# Cell-free supernatant pellet versus whole-cell lysate in Apilactobacillus kunkeei strain A1401

Apilactobacillus kunkeei is a lactic acid bacterium from the honeybee gut that sheds membrane vesicles and protein particles. Strain A1401 was grown in fructose-supplemented MRS medium; material pelleted at high speed from filtered culture supernatant was compared with the lysate of the cells themselves. Because equal protein amounts were analysed, the comparison shows which proteins make up a larger share of the released material than of the cell.

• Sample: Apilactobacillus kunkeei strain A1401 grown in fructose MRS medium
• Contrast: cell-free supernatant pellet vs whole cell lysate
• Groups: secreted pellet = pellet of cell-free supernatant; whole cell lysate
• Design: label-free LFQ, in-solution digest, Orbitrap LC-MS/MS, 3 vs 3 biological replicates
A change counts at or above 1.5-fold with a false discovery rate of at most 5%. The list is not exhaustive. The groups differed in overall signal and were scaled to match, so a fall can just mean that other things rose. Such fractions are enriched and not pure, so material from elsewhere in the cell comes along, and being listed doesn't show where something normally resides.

Of 71 proteins compared, 34 were higher and 28 lower in “secreted pellet” than in “whole cell lysate”.

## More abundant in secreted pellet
Gene or accession	Protein name	Fold change	Consistent replicates
A1401_01600	hypothetical protein	4500×	3/3
A1401_00090	hypothetical protein	580×	3/3
A1401_04720	Glucosyltransferase-SI	570×	3/3
A1401_13440	hypothetical protein	570×	3/3
A1401_08740	hypothetical protein	450×	3/3
A1401_13680	hypothetical protein	350×	3/3
A1401_02410	hypothetical protein	200×	3/3
A1401_14010	hypothetical protein	160×	3/3
A1401_02300	hypothetical protein	150×	3/3
A1401_12500	hypothetical protein	150×	3/3
A1401_13290	hypothetical protein	120×	3/3
A1401_01930	hypothetical protein	110×	3/3
A1401_12750	hypothetical protein	81×	3/3
A1401_04310	hypothetical protein	65×	3/3
A1401_14860	hypothetical protein	52×	3/3
A1401_00910	hypothetical protein	38×	3/3
A1401_12570	hypothetical protein	17×	3/3
A1401_13790	hypothetical protein	14×	3/3
A1401_00970	hypothetical protein	11×	3/3
A1401_02190	hypothetical protein	5.5×	3/3
A1401_02180	hypothetical protein	5.3×	3/3
A1401_02210	hypothetical protein	4.5×	2/2
A1401_09360	Penicillin-binding protein 2B	2.8×	2/2
A1401_13210	Dipeptide-binding protein DppE	2.7×	3/3
A1401_03470	Polyisoprenyl-teichoic acid--peptidoglycan teichoic acid transferase TagU	2×	3/3

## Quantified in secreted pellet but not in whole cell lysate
Id	Protein name	Replicates detected
A1401_06070	Pseudomonalisin	3/3
A1401_14530	hypothetical protein	3/3
A1401_13460	hypothetical protein	3/3
A1401_13280	hypothetical protein	3/3
A1401_02420	hypothetical protein	3/3
A1401_00740	hypothetical protein	3/3
A1401_04510	hypothetical protein	3/3
A1401_04560	hypothetical protein	3/3
A1401_01200	2,3-bisphosphoglycerate-dependentphosphoglycerate mutase	3/3

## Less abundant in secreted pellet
Gene or accession	Protein name	Fold change	Consistent replicates
A1401_04130	Enolase 2	40×	2/2
A1401_03640	50S ribosomal protein L1	36×	3/3
A1401_10730	DNA-directed RNA polymerase subunit beta	33×	3/3
A1401_05230	Cell shape-determining protein MreB	32×	3/3
A1401_01740	Xylulose-5-phosphate phosphoketolase	32×	2/2
A1401_07470	50S ribosomal protein L27	28×	2/2
A1401_10630	50S ribosomal protein L2	25×	3/3
A1401_10560	50S ribosomal protein L14	22×	2/2
A1401_14180	Membrane-bound lytic murein transglycosylase F	19×	2/2
A1401_08870	Elongation factor Tu	19×	3/3
A1401_10610	50S ribosomal protein L22	17×	2/2
A1401_14490	putative zinc-type alcohol dehydrogenase-like protein YdjJ	16×	2/2
A1401_10330	30S ribosomal protein S9	15×	3/3
A1401_14080	putative amino-acid ABC transporter-binding protein	15×	2/2
A1401_10390	50S ribosomal protein L17	13×	2/2
A1401_10720	DNA-directed RNA polymerase subunit beta	8.5×	3/3
A1401_05150	30S ribosomal protein S4	7.8×	3/3
A1401_03660	50S ribosomal protein L7/L12	6.9×	2/2
A1401_09810	Lipoteichoic acid synthase 1	6.7×	3/3
A1401_04100	Glyceraldehyde-3-phosphate dehydrogenase 1	6.1×	3/3
A1401_10670	30S ribosomal protein S10	6.1×	3/3
A1401_10540	50S ribosomal protein L5	5.5×	3/3
A1401_03630	50S ribosomal protein L11	5.3×	2/2
A1401_10650	50S ribosomal protein L4	5.1×	3/3
A1401_10690	30S ribosomal protein S7	4.6×	3/3
A1401_07080	50S ribosomal protein L19	2.6×	3/3
A1401_03070	ATP-dependent RNA helicase CshA	2.2×	2/2
A1401_10660	50S ribosomal protein L3	2.1×	3/3

Proteins enriched in the released pellet are mainly uncharacterized proteins together with a glucosyltransferase, whereas ribosomal proteins, RNA polymerase subunits, EF-Tu, enolase and phosphoketolase are relatively depleted. This is a comparison of two fractions of the same culture, not a response to a treatment, so cytoplasmic proteins detected in the pellet may partly reflect lysed cells.